Tb927.11.15990 – Nucleoporin NUP109, Trypanosoma brucei

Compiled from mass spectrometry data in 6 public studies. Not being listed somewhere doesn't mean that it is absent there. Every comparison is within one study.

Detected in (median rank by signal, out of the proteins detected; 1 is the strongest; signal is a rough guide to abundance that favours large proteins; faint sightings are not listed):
- cultured cells | #1200 of 3700 (4 studies, 880 to 1700)
- bloodstream form | #1600 of 3900 (1 study)

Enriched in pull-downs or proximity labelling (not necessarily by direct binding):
- eYFP-MVP1 pull-down vs untagged parental control, Brij-36 low salt [anti-GFP pull-downs from procyclic-form Trypanosoma brucei brucei cells]: 3.1× (n=3)